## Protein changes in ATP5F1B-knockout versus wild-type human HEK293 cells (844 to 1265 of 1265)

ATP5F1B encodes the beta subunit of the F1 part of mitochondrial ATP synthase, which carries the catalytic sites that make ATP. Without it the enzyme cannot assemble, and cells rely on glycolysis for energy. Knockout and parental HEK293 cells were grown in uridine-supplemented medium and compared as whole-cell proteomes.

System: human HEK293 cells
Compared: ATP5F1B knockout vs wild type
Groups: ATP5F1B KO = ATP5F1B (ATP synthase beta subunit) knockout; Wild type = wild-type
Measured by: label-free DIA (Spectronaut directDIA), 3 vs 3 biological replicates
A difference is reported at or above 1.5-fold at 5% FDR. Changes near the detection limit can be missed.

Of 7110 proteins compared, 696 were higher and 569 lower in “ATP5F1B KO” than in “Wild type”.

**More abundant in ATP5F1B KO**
SMS, Spermine synthase — 1.7-fold
FUCA1, Tissue alpha-L-fucosidase — 1.7-fold
PTGR2, Prostaglandin reductase 2 — 1.7-fold
GPD2, Glycerol-3-phosphate dehydrogenase, mitochondrial — 1.7-fold
EPHX2, Bifunctional epoxide hydrolase 2 — 1.7-fold
RAB27B, Ras-related protein Rab-27B — 1.7-fold
FUCA2, Plasma alpha-L-fucosidase — 1.7-fold
MCOLN3, Mucolipin-3 — 1.7-fold
FLOT1, Flotillin-1 — 1.7-fold
VCL, Vinculin — 1.7-fold
INPP1, Inositol polyphosphate 1-phosphatase — 1.7-fold
NAV1, Neuron navigator 1 — 1.7-fold
PAWR, PRKC apoptosis WT1 regulator protein — 1.7-fold
RPL37A, Large ribosomal subunit protein eL43 — 1.7-fold
PPP1R12C, Protein phosphatase 1 regulatory subunit 12C — 1.7-fold
ALDH2, Aldehyde dehydrogenase, mitochondrial — 1.7-fold
SLC35F6, Solute carrier family 35 member F6 — 1.7-fold
HSPA6, Heat shock 70 kDa protein 6 — 1.7-fold
EPCAM, Epithelial cell adhesion molecule — 1.7-fold
ARMC9, LisH domain-containing protein ARMC9 — 1.7-fold
DLG5, Disks large homolog 5 — 1.7-fold
ACOT9, Acyl-coenzyme A thioesterase 9, mitochondrial — 1.7-fold
RNF170, E3 ubiquitin-protein ligase RNF170 — 1.7-fold
TACC3, Transforming acidic coiled-coil-containing protein 3 — 1.7-fold
CALU, Calumenin — 1.7-fold
GPX8, Probable glutathione peroxidase 8 — 1.7-fold
FXYD5, FXYD domain-containing ion transport regulator 5 — 1.7-fold
FUBP1, Far upstream element-binding protein 1 — 1.7-fold
MAP2K5, Dual specificity mitogen-activated protein kinase kinase 5 — 1.6-fold
NIT1, Deaminated glutathione amidase — 1.6-fold
LASP1, LIM and SH3 domain protein 1 — 1.6-fold
GRIPAP1, GRIP1-associated protein 1 — 1.6-fold
HOOK2, Protein Hook homolog 2 — 1.6-fold
ME1, NADP-dependent malic enzyme — 1.6-fold
GGPS1, Geranylgeranyl pyrophosphate synthase — 1.6-fold
ERO1B, ERO1-like protein beta — 1.6-fold
COP1, E3 ubiquitin-protein ligase COP1 — 1.6-fold
ACY1, Aminoacylase-1 — 1.6-fold
RAB34, Ras-related protein Rab-34 — 1.6-fold
MARK4, MAP/microtubule affinity-regulating kinase 4 — 1.6-fold
DHRS11, Dehydrogenase/reductase SDR family member 11 — 1.6-fold
RAB6B, Ras-related protein Rab-6B — 1.6-fold
RNF213, E3 ubiquitin-protein ligase RNF213 — 1.6-fold
PEAK1, Inactive tyrosine-protein kinase PEAK1 — 1.6-fold
ENDOD1, Endonuclease domain-containing 1 protein — 1.6-fold
CPEB4, Cytoplasmic polyadenylation element-binding protein 4 — 1.6-fold
PEA15, Astrocytic phosphoprotein PEA-15 — 1.6-fold
CLYBL, Citramalyl-CoA lyase, mitochondrial — 1.6-fold
STK17B, Serine/threonine-protein kinase 17B — 1.6-fold
PCYOX1L, Prenylcysteine oxidase 1-like — 1.6-fold
H1-0, Histone H1.0 — 1.6-fold
TMEM179B, Transmembrane protein 179B — 1.6-fold
SRR, Serine racemase — 1.6-fold
DAB2, Disabled homolog 2 — 1.6-fold
TLR9, Toll-like receptor 9 — 1.6-fold
HSPB8, Heat shock protein beta-8 — 1.6-fold
BLTP3A, Bridge-like lipid transfer protein family member 3A — 1.6-fold
PYGL, Glycogen phosphorylase, liver form — 1.6-fold
CERS4, Ceramide synthase 4 — 1.6-fold
SCRN1, Secernin-1 — 1.6-fold
ATF6B, Cyclic AMP-dependent transcription factor ATF-6 beta — 1.6-fold
BDH2, Dehydrogenase/reductase SDR family member 6 — 1.6-fold
MAPK7, Mitogen-activated protein kinase 7 — 1.6-fold
SCCPDH, Saccharopine dehydrogenase-like oxidoreductase — 1.6-fold
RAI14, Ankycorbin — 1.6-fold
RNASEL, 2-5A-dependent ribonuclease — 1.6-fold
SORBS2, Sorbin and SH3 domain-containing protein 2 — 1.6-fold
ARPIN, Arpin — 1.6-fold
LMAN1, Protein ERGIC-53 — 1.6-fold
ASAH1, Acid ceramidase — 1.6-fold
TOR1B, Torsin-1B — 1.6-fold
WDR1, WD repeat-containing protein 1 — 1.6-fold
TDRD7, Tudor domain-containing protein 7 — 1.6-fold
PAXX, Protein PAXX — 1.6-fold
SEC24D, Protein transport protein Sec24D — 1.6-fold
PXDC1, PX domain-containing protein 1 — 1.6-fold
PRKCSH, Glucosidase 2 subunit beta — 1.6-fold
SGPL1, Sphingosine-1-phosphate lyase 1 — 1.6-fold
LRCH4, Leucine-rich repeat and calponin homology domain-containing protein 4 — 1.6-fold
NEDD4L, E3 ubiquitin-protein ligase NEDD4-like — 1.6-fold
LUZP1, Leucine zipper protein 1 — 1.6-fold
CHMP1B, Charged multivesicular body protein 1b — 1.6-fold
PVR, Poliovirus receptor — 1.6-fold
CYTH1, Cytohesin-1 — 1.6-fold
NHSL3, NHS-like protein 3 — 1.6-fold
MYLK, Myosin light chain kinase, smooth muscle — 1.6-fold
PRR11, Proline-rich protein 11 — 1.6-fold
ATP11A, Phospholipid-transporting ATPase IH — 1.6-fold
MBOAT7, Membrane-bound acylglycerophosphatidylinositol O-acyltransferase MBOAT7 — 1.6-fold
TPP1, Tripeptidyl-peptidase 1 — 1.6-fold
UGGT1, UDP-glucose:glycoprotein glucosyltransferase 1 — 1.6-fold
DLG3, Disks large homolog 3 — 1.6-fold
GALNT7, N-acetylgalactosaminyltransferase 7 — 1.6-fold
PAPSS2, Bifunctional 3'-phosphoadenosine 5'-phosphosulfate synthase 2 — 1.6-fold
RICTOR, Rapamycin-insensitive companion of mTOR — 1.6-fold
SLC27A5, Long-chain fatty acid transport protein 5 — 1.6-fold
TBC1D22B, TBC1 domain family member 22B — 1.6-fold
TOM1L2, TOM1-like protein 2 — 1.6-fold
PGM5, Phosphoglucomutase-like protein 5 — 1.6-fold
CTIF, CBP80/20-dependent translation initiation factor — 1.6-fold
DBN1, Drebrin — 1.6-fold
PPP1R9A, Neurabin-1 — 1.6-fold
WFS1, Wolframin — 1.6-fold
MGST3, Glutathione S-transferase 3, mitochondrial — 1.6-fold
ACTG1, Actin, cytoplasmic 2 — 1.6-fold
MSRB2, Methionine-R-sulfoxide reductase B2, mitochondrial — 1.6-fold
CTH, Cystathionine gamma-lyase — 1.6-fold
KIF5C, Kinesin heavy chain isoform 5C — 1.6-fold
APPL2, DCC-interacting protein 13-beta — 1.6-fold
CGN, Cingulin — 1.6-fold
ORMDL1, ORM1-like protein 1 — 1.6-fold
ARL8A, ADP-ribosylation factor-like protein 8A — 1.6-fold
GNL1, Guanine nucleotide-binding protein-like 1 — 1.6-fold
CYB5R1, NADH-cytochrome b5 reductase 1 — 1.6-fold
NCEH1, Neutral cholesterol ester hydrolase 1 — 1.6-fold
CAND2, Cullin-associated NEDD8-dissociated protein 2 — 1.6-fold
VAT1, Synaptic vesicle membrane protein VAT-1 homolog — 1.6-fold
RUFY2, RUN and FYVE domain-containing protein 2 — 1.6-fold
LONP2, Lon protease homolog 2, peroxisomal — 1.6-fold
NRM, Nurim — 1.6-fold
MAN1B1, Endoplasmic reticulum mannosyl-oligosaccharide 1,2-alpha-mannosidase — 1.6-fold
CALR, Calreticulin — 1.6-fold
DAPK3, Death-associated protein kinase 3 — 1.6-fold
P3H4, Endoplasmic reticulum protein SC65 — 1.6-fold
ALAS1, 5-aminolevulinate synthase, non-specific, mitochondrial — 1.6-fold
TMEM14C, Transmembrane protein 14C — 1.6-fold
TMEM63A, Mechanosensitive cation channel TMEM63A — 1.6-fold
HYCC2, Hyccin 2 — 1.6-fold
POTEI, POTE ankyrin domain family member I — 1.6-fold
HACD2, Very-long-chain (3R)-3-hydroxyacyl-CoA dehydratase 2 — 1.6-fold
CORO1C, Coronin-1C — 1.6-fold
P4HTM, Transmembrane prolyl 4-hydroxylase — 1.6-fold
PGM2L1, Glucose 1,6-bisphosphate synthase — 1.6-fold
GMDS, GDP-mannose 4,6 dehydratase — 1.6-fold
ANKRD40, Ankyrin repeat domain-containing protein 40 — 1.6-fold
DERPC, Decreased expression in renal and prostate cancer protein — 1.6-fold
CRTAP, Cartilage-associated protein — 1.6-fold
MSN, Moesin — 1.6-fold
HDHD2, Haloacid dehalogenase-like hydrolase domain-containing protein 2 — 1.6-fold
TRIM2, Tripartite motif-containing protein 2 — 1.6-fold
CNN3, Calponin-3 — 1.6-fold
NAGK, N-acetyl-D-glucosamine kinase — 1.6-fold
HDAC5, Histone deacetylase 5 — 1.6-fold
PDXK, Pyridoxal kinase — 1.6-fold
SLC25A46, Mitochondrial outer membrane protein SLC25A46 — 1.6-fold
ARMC8, Armadillo repeat-containing protein 8 — 1.6-fold
MASTL, Serine/threonine-protein kinase greatwall — 1.6-fold
IFRD1, Interferon-related developmental regulator 1 — 1.6-fold
CAPNS1, Calpain small subunit 1 — 1.6-fold
SEPTIN3, Neuronal-specific septin-3 — 1.6-fold
GALNT3, Polypeptide N-acetylgalactosaminyltransferase 3 — 1.6-fold
SLC25A40, Mitochondrial glutathione transporter SLC25A40 — 1.6-fold
CKAP2, Cytoskeleton-associated protein 2 — 1.6-fold
PNKP, Bifunctional polynucleotide phosphatase/kinase — 1.5-fold
GALNT4, Polypeptide N-acetylgalactosaminyltransferase 4 — 1.5-fold
LMBRD2, G-protein coupled receptor-associated protein LMBRD2 — 1.5-fold
STOM, Stomatin — 1.5-fold
SEPTIN5, Septin-5 — 1.5-fold
ACBD5, Acyl-CoA-binding domain-containing protein 5 — 1.5-fold
ZMIZ1, Zinc finger MIZ domain-containing protein 1 — 1.5-fold
NARS1, Asparagine--tRNA ligase, cytoplasmic — 1.5-fold
DPY19L1, Protein C-mannosyl-transferase DPY19L1 — 1.5-fold
EGFR, Epidermal growth factor receptor — 1.5-fold
BTN2A1, Butyrophilin subfamily 2 member A1 — 1.5-fold
ARHGEF5, Rho guanine nucleotide exchange factor 5 — 1.5-fold
PGAP4, GPI-N-acetylgalactosamine transferase PGAP4 — 1.5-fold
ITPR3, Inositol 1,4,5-trisphosphate-gated calcium channel ITPR3 — 1.5-fold
FLOT2, Flotillin-2 — 1.5-fold
GDI1, Rab GDP dissociation inhibitor alpha — 1.5-fold
PNPLA8, Calcium-independent phospholipase A2-gamma — 1.5-fold
FAM83H, Protein FAM83H — 1.5-fold
IFI16, Gamma-interferon-inducible protein 16 — 1.5-fold
MAFG, Transcription factor MafG — 1.5-fold
INPPL1, Phosphatidylinositol 3,4,5-trisphosphate 5-phosphatase 2 — 1.5-fold
ARHGEF6, Rho guanine nucleotide exchange factor 6 — 1.5-fold
RRM2, Ribonucleoside-diphosphate reductase subunit M2 — 1.5-fold
TRAPPC10, Trafficking protein particle complex subunit 10 — 1.5-fold
OXCT1, Succinyl-CoA:3-ketoacid coenzyme A transferase 1, mitochondrial — 1.5-fold
TBC1D5, TBC1 domain family member 5 — 1.5-fold
NUSAP1, Nucleolar and spindle-associated protein 1 — 1.5-fold
CUL9, Cullin-9 — 1.5-fold
LIMA1, LIM domain and actin-binding protein 1 — 1.5-fold
SFXN3, Sideroflexin-3 — 1.5-fold
PARL, Presenilin-associated rhomboid-like protein, mitochondrial — 1.5-fold
FKBP15, FK506-binding protein 15 — 1.5-fold
STXBP5, Syntaxin-binding protein 5 — 1.5-fold
EDIL3, EGF-like repeat and discoidin I-like domain-containing protein 3 — 1.5-fold
KIF11, Kinesin-like protein KIF11 — 1.5-fold
DCTD, Deoxycytidylate deaminase — 1.5-fold
ARHGEF1, Rho guanine nucleotide exchange factor 1 — 1.5-fold
GOSR1, Golgi SNAP receptor complex member 1 — 1.5-fold
SCAMP4, Secretory carrier-associated membrane protein 4 — 1.5-fold
DONSON, Protein downstream neighbor of Son — 1.5-fold
GAMT, Guanidinoacetate N-methyltransferase — 1.5-fold
HSP90B1, Endoplasmin — 1.5-fold
METAP1D, Methionine aminopeptidase 1D, mitochondrial — 1.5-fold
ATL3, Atlastin-3 — 1.5-fold
SECISBP2L, Selenocysteine insertion sequence-binding protein 2-like — 1.5-fold
NEFL, Neurofilament light polypeptide — 1.5-fold
PPCS, Phosphopantothenate--cysteine ligase — 1.5-fold
MICA, MHC class I polypeptide-related sequence A — 1.5-fold
DNAJC10, DnaJ homolog subfamily C member 10 — 1.5-fold
MAGED2, Melanoma-associated antigen D2 — 1.5-fold
RIC8A, Chaperone Ric-8A — 1.5-fold
STX12, Syntaxin-12 — 1.5-fold
MYO9B, Unconventional myosin-IXb — 1.5-fold
FKBP10, Peptidyl-prolyl cis-trans isomerase FKBP10 — 1.5-fold
LRRC8E, Volume-regulated anion channel subunit LRRC8E — 1.5-fold
MANBAL, Protein MANBAL — 1.5-fold
YPEL5, Protein yippee-like 5 — 1.5-fold
THEM4, Acyl-coenzyme A thioesterase THEM4 — 1.5-fold
HMGN2, Non-histone chromosomal protein HMG-17 — 1.5-fold
IMPACT, Protein IMPACT — 1.5-fold
SYNE1, Nesprin-1 — 1.5-fold
PFKP, ATP-dependent 6-phosphofructokinase, platelet type — 1.5-fold
BCAP29, B-cell receptor-associated protein 29 — 1.5-fold
SMAD3, Mothers against decapentaplegic homolog 3 — 1.5-fold
DSP, Desmoplakin — 1.5-fold
POMT1, Protein O-mannosyl-transferase 1 — 1.5-fold
NAT14, Probable N-acetyltransferase 14 — 1.5-fold
P3H1, Prolyl 3-hydroxylase 1 — 1.5-fold
TXNRD1, Thioredoxin reductase 1, cytoplasmic — 1.5-fold
TENM3, Teneurin-3 — 1.5-fold
NADSYN1, Glutamine-dependent NAD(+) synthetase — 1.5-fold

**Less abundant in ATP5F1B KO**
ACSF3, Malonate--CoA ligase ACSF3, mitochondrial — 1.7-fold
NCOA5, Nuclear receptor coactivator 5 — 1.7-fold
AUH, Methylglutaconyl-CoA hydratase, mitochondrial — 1.7-fold
ATP1B3, Sodium/potassium-transporting ATPase subunit beta-3 — 1.7-fold
LAPTM4B, Lysosomal-associated transmembrane protein 4B — 1.7-fold
PIK3R1, Phosphatidylinositol 3-kinase regulatory subunit alpha — 1.7-fold
BCOR, BCL-6 corepressor — 1.7-fold
PLCG2, 1-phosphatidylinositol 4,5-bisphosphate phosphodiesterase gamma-2 — 1.7-fold
IBA57, Iron-sulfur cluster assembly factor IBA57, mitochondrial — 1.7-fold
SCD5, Stearoyl-CoA desaturase 5 — 1.7-fold
ACO1, Cytoplasmic aconitate hydratase — 1.7-fold
MMP15, Matrix metalloproteinase-15 — 1.7-fold
PCNA, Proliferating cell nuclear antigen — 1.7-fold
MNT, Max-binding protein MNT — 1.7-fold
ZCCHC3, Zinc finger CCHC domain-containing protein 3 — 1.7-fold
EPHB4, Ephrin type-B receptor 4 — 1.7-fold
ZZZ3, ZZ-type zinc finger-containing protein 3 — 1.7-fold
MRPS24, Small ribosomal subunit protein uS3m — 1.7-fold
ETNK1, Ethanolamine kinase 1 — 1.7-fold
WWP2, NEDD4-like E3 ubiquitin-protein ligase WWP2 — 1.7-fold
FAHD1, Oxaloacetate tautomerase FAHD1, mitochondrial — 1.7-fold
TBRG4, FAST kinase domain-containing protein 4 — 1.7-fold
KAT2A, Histone acetyltransferase KAT2A — 1.7-fold
MERTK, Tyrosine-protein kinase Mer — 1.7-fold
GRK4, G protein-coupled receptor kinase 4 — 1.7-fold
GJC1, Gap junction gamma-1 protein — 1.7-fold
POLRMT, DNA-directed RNA polymerase, mitochondrial — 1.7-fold
DCXR, L-xylulose reductase — 1.6-fold
RFTN1, Raftlin — 1.6-fold
ZNF687, Zinc finger protein 687 — 1.6-fold
MRPL53, Large ribosomal subunit protein mL53 — 1.6-fold
MT-CYB, Cytochrome b — 1.6-fold
THAP4, Peroxynitrite isomerase THAP4 — 1.6-fold
NUDT19, Acyl-coenzyme A diphosphatase NUDT19 — 1.6-fold
TMT1A, Thiol S-methyltransferase TMT1A — 1.6-fold
DDX24, ATP-dependent RNA helicase DDX24 — 1.6-fold
ALDH18A1, Delta-1-pyrroline-5-carboxylate synthase — 1.6-fold
NPM3, Nucleoplasmin-3 — 1.6-fold
SELENOO, Protein adenylyltransferase SelO, mitochondrial — 1.6-fold
SLC7A6, Y+L amino acid transporter 2 — 1.6-fold
CARS2, Probable cysteine--tRNA ligase, mitochondrial — 1.6-fold
TNKS, Poly [ADP-ribose] polymerase tankyrase-1 — 1.6-fold
PCYT2, Ethanolamine-phosphate cytidylyltransferase — 1.6-fold
PPIL2, RING-type E3 ubiquitin-protein ligase PPIL2 — 1.6-fold
COA4, Cytochrome c oxidase assembly factor 4 homolog, mitochondrial — 1.6-fold
UHRF1, E3 ubiquitin-protein ligase UHRF1 — 1.6-fold
TRAP1, Heat shock protein 75 kDa, mitochondrial — 1.6-fold
GULP1, PTB domain-containing engulfment adapter protein 1 — 1.6-fold
UQCRFS1, Cytochrome b-c1 complex subunit Rieske, mitochondrial — 1.6-fold
GLRX5, Glutaredoxin-related protein 5, mitochondrial — 1.6-fold
MAPT, Microtubule-associated protein tau — 1.6-fold
RALY, RNA-binding protein Raly — 1.6-fold
TTYH3, Protein tweety homolog 3 — 1.6-fold
DIDO1, Death-inducer obliterator 1 — 1.6-fold
ZNF326, DBIRD complex subunit ZNF326 — 1.6-fold
DHCR7, 7-dehydrocholesterol reductase — 1.6-fold
TNRC18, Trinucleotide repeat-containing gene 18 protein — 1.6-fold
ACYP1, Acylphosphatase-1 — 1.6-fold
PINX1, PIN2/TERF1-interacting telomerase inhibitor 1 — 1.6-fold
OGFR, Opioid growth factor receptor — 1.6-fold
MRPL10, Large ribosomal subunit protein uL10m — 1.6-fold
ZNF746, Zinc finger protein 746 — 1.6-fold
COL14A1, Collagen alpha-1(XIV) chain — 1.6-fold
MTFR1, Mitochondrial fission regulator 1 — 1.6-fold
LYRM4, LYR motif-containing protein 4 — 1.6-fold
COA3, Cytochrome c oxidase assembly factor 3 homolog, mitochondrial — 1.6-fold
PPIF, Peptidyl-prolyl cis-trans isomerase F, mitochondrial — 1.6-fold
MTA1, Metastasis-associated protein MTA1 — 1.6-fold
PCCA, Propionyl-CoA carboxylase alpha chain, mitochondrial — 1.6-fold
LDHA, L-lactate dehydrogenase A chain — 1.6-fold
L1RE1, LINE-1 retrotransposable element ORF1 protein — 1.6-fold
POLR3D, DNA-directed RNA polymerase III subunit RPC4 — 1.6-fold
MRPL12, Large ribosomal subunit protein bL12m — 1.6-fold
UBL3, Ubiquitin-like protein 3 — 1.6-fold
GCSH, Glycine cleavage system H protein, mitochondrial — 1.6-fold
SLC29A1, Equilibrative nucleoside transporter 1 — 1.6-fold
NMU, Neuromedin-U — 1.6-fold
FAIM, Fas apoptotic inhibitory molecule 1 — 1.6-fold
GPC4, Glypican-4 — 1.6-fold
SLC19A1, Reduced folate transporter — 1.6-fold
SPRYD4, SPRY domain-containing protein 4 — 1.6-fold
FMN2, Formin-2 — 1.6-fold
HMGB3, High mobility group protein B3 — 1.6-fold
FBXO28, F-box only protein 28 — 1.6-fold
ATP5MK, ATP synthase F(0) complex subunit k, mitochondrial — 1.6-fold
MCM5, DNA replication licensing factor MCM5 — 1.6-fold
CFDP1, Craniofacial development protein 1 — 1.6-fold
RBFA, Putative ribosome-binding factor A, mitochondrial — 1.6-fold
HMCES, Abasic site processing protein HMCES — 1.6-fold
COA7, Cytochrome c oxidase assembly factor 7 — 1.6-fold
CCDC117, Coiled-coil domain-containing protein 117 — 1.6-fold
CHORDC1, Cysteine and histidine-rich domain-containing protein 1 — 1.6-fold
TMEM185B, Transmembrane protein 185B — 1.6-fold
COIL, Coilin — 1.6-fold
TYW1, S-adenosyl-L-methionine-dependent tRNA 4-demethylwyosine synthase TYW1 — 1.6-fold
POLR3K, DNA-directed RNA polymerase III subunit RPC10 — 1.6-fold
BAZ1A, Bromodomain adjacent to zinc finger domain protein 1A — 1.6-fold
CHMP1A, Charged multivesicular body protein 1a — 1.6-fold
ECSIT, Evolutionarily conserved signaling intermediate in Toll pathway, mitochondrial — 1.6-fold
H1-2, Histone H1.2 — 1.6-fold
RRS1, Ribosome biogenesis regulatory protein homolog — 1.6-fold
CTCF, Transcriptional repressor CTCF — 1.6-fold
GLUL, Glutamine synthetase — 1.6-fold
PYCR3, Pyrroline-5-carboxylate reductase 3 — 1.6-fold
PGRMC1, Membrane-associated progesterone receptor component 1 — 1.6-fold
PRMT3, Protein arginine N-methyltransferase 3 — 1.6-fold
HSPA1A/HSPA1B, Heat shock 70 kDa protein 1A — 1.6-fold
STUB1, E3 ubiquitin-protein ligase CHIP — 1.6-fold
SLIRP, SRA stem-loop-interacting RNA-binding protein, mitochondrial — 1.6-fold
ZFX, Zinc finger X-chromosomal protein — 1.6-fold
BRD1, Bromodomain-containing protein 1 — 1.6-fold
FBXO9, F-box only protein 9 — 1.6-fold
CRAT, Carnitine O-acetyltransferase — 1.6-fold
PDHX, Pyruvate dehydrogenase protein X component, mitochondrial — 1.6-fold
ISL2, Insulin gene enhancer protein ISL-2 — 1.6-fold
UQCC3, Ubiquinol-cytochrome-c reductase complex assembly factor 3 — 1.6-fold
YEATS2, YEATS domain-containing protein 2 — 1.6-fold
HSDL1, Inactive hydroxysteroid dehydrogenase-like protein 1 — 1.5-fold
TRMT11, tRNA (guanine(10)-N(2))-methyltransferase TRMT11 — 1.5-fold
EFNB1, Ephrin-B1 — 1.5-fold
ZNF850, Zinc finger protein 850 — 1.5-fold
ING3, Inhibitor of growth protein 3 — 1.5-fold
ACAT1, Acetyl-CoA acetyltransferase, mitochondrial — 1.5-fold
HIBCH, 3-hydroxyisobutyryl-CoA hydrolase, mitochondrial — 1.5-fold
ZCCHC9, Zinc finger CCHC domain-containing protein 9 — 1.5-fold
CLN3, Battenin — 1.5-fold
PBX1, Pre-B-cell leukemia transcription factor 1 — 1.5-fold
ESF1, ESF1 homolog — 1.5-fold
MRPL20, Large ribosomal subunit protein bL20m — 1.5-fold
GTPBP8, GTP-binding protein 8 — 1.5-fold
VPS4A, Vacuolar protein sorting-associated protein 4A — 1.5-fold
PTCD1, Pentatricopeptide repeat-containing protein 1, mitochondrial — 1.5-fold
PRKD1, Serine/threonine-protein kinase D1 — 1.5-fold
MGMT, Methylated-DNA--protein-cysteine methyltransferase — 1.5-fold
ETFDH, Electron transfer flavoprotein-ubiquinone oxidoreductase, mitochondrial — 1.5-fold
TMEM59, Transmembrane protein 59 — 1.5-fold
ANKRD46, Ankyrin repeat domain-containing protein 46 — 1.5-fold
SYNE2, Nesprin-2 — 1.5-fold
LIPA, Lysosomal acid lipase/cholesteryl ester hydrolase — 1.5-fold
COTL1, Coactosin-like protein — 1.5-fold
OBSL1, Obscurin-like protein 1 — 1.5-fold
POLA1, DNA polymerase alpha catalytic subunit — 1.5-fold
CDC45, Cell division control protein 45 homolog — 1.5-fold
CDT1, DNA replication factor Cdt1 — 1.5-fold
DEPDC1B, DEP domain-containing protein 1B — 1.5-fold
MCM4, DNA replication licensing factor MCM4 — 1.5-fold
DDX49, Probable ATP-dependent RNA helicase DDX49 — 1.5-fold
FITM2, Acyl-coenzyme A diphosphatase FITM2 — 1.5-fold
RNF149, E3 ubiquitin-protein ligase RNF149 — 1.5-fold
BOP1, Ribosome biogenesis protein BOP1 — 1.5-fold
MRRF, Ribosome-recycling factor, mitochondrial — 1.5-fold
SNX17, Sorting nexin-17 — 1.5-fold
ZMYND8, MYND-type zinc finger-containing chromatin reader ZMYND8 — 1.5-fold
SLC30A9, Proton-coupled zinc antiporter SLC30A9, mitochondrial — 1.5-fold
LRP10, Low-density lipoprotein receptor-related protein 10 — 1.5-fold
KHSRP, Far upstream element-binding protein 2 — 1.5-fold
PES1, Pescadillo homolog — 1.5-fold
TPPP, Tubulin polymerization-promoting protein — 1.5-fold
MCM2, DNA replication licensing factor MCM2 — 1.5-fold
GNL2, Nucleolar GTP-binding protein 2 — 1.5-fold
PTPMT1, Phosphatidylglycerophosphatase and protein-tyrosine phosphatase 1 — 1.5-fold
MTHFD1, C-1-tetrahydrofolate synthase, cytoplasmic — 1.5-fold
IFITM3, Interferon-induced transmembrane protein 3 — 1.5-fold
KDM4A, Lysine-specific demethylase 4A — 1.5-fold
BOLA2, BolA-like protein 2 — 1.5-fold
USP36, Ubiquitin carboxyl-terminal hydrolase 36 — 1.5-fold
CARHSP1, Calcium-regulated heat-stable protein 1 — 1.5-fold
MCM6, DNA replication licensing factor MCM6 — 1.5-fold
CASZ1, Zinc finger protein castor homolog 1 — 1.5-fold
RCE1, CAAX prenyl protease 2 — 1.5-fold
TP53, Cellular tumor antigen p53 — 1.5-fold
ZNHIT3, Zinc finger HIT domain-containing protein 3 — 1.5-fold
NHERF1, Na(+)/H(+) exchange regulatory cofactor NHE-RF1 — 1.5-fold
E2F6, Transcription factor E2F6 — 1.5-fold
RNF169, E3 ubiquitin-protein ligase RNF169 — 1.5-fold
NUDT16L1, Tudor-interacting repair regulator protein — 1.5-fold
MCM3, DNA replication licensing factor MCM3 — 1.5-fold
ZNHIT2, Zinc finger HIT domain-containing protein 2 — 1.5-fold
PISD, Phosphatidylserine decarboxylase proenzyme, mitochondrial — 1.5-fold
MCCC1, Methylcrotonoyl-CoA carboxylase subunit alpha, mitochondrial — 1.5-fold
DPYSL5, Dihydropyrimidinase-related protein 5 — 1.5-fold
DEAF1, Deformed epidermal autoregulatory factor 1 homolog — 1.5-fold
C5orf24, UPF0461 protein C5orf24 — 1.5-fold
NARF, Nuclear prelamin A recognition factor — 1.5-fold
FHOD1, FH1/FH2 domain-containing protein 1 — 1.5-fold
PUS1, Pseudouridylate synthase 1 homolog — 1.5-fold
PWWP3A, PWWP domain-containing DNA repair factor 3A — 1.5-fold
SLC25A22, Mitochondrial glutamate carrier 1 — 1.5-fold
SMG5, Nonsense-mediated mRNA decay factor SMG5 — 1.5-fold
LRPPRC, Leucine-rich PPR motif-containing protein, mitochondrial — 1.5-fold
GRPEL1, GrpE protein homolog 1, mitochondrial — 1.5-fold
NVL, Nuclear valosin-containing protein-like — 1.5-fold
ARRDC1, Arrestin domain-containing protein 1 — 1.5-fold
SARS2, Serine--tRNA ligase, mitochondrial — 1.5-fold
CLNS1A, Methylosome subunit pICln — 1.5-fold
BTBD2, BTB/POZ domain-containing protein 2 — 1.5-fold
CTDSPL2, CTD small phosphatase-like protein 2 — 1.5-fold
FXN, Frataxin, mitochondrial — 1.5-fold